== Staphylococcus aureus secF – Multifunctional fusion protein ==

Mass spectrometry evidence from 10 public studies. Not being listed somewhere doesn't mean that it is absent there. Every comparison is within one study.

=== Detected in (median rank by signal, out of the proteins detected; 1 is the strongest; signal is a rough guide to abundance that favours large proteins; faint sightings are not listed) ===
  cultured cells | rank 430 of 1300 (10 studies, middle half 330 to 530)

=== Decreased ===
  cells of Staphylococcus aureus USA300 LAC grown in TSB; 16 h vs 3 h of growth: 1.5x (n=4)
  secreted proteins from Staphylococcus aureus USA300 LAC cultures grown in TSB; 16 h vs 3 h of growth: 2.3x (n=4)